# Chlorocebus sabaeus Vesicle amine transport 1 (VAT1)

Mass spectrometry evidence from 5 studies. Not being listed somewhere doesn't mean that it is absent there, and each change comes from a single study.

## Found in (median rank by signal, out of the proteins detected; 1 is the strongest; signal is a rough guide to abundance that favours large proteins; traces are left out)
- COS-7 cells [#490 of 7900 (1 study)]
- Vero E6 cells (Chlorocebus sabaeus with Severe acute respiratory syndrome coronavirus 2) [#850 of 4300 (4 studies, 220 to 4300)]
- Vero E6 cells [#1800 of 4000 (1 study)]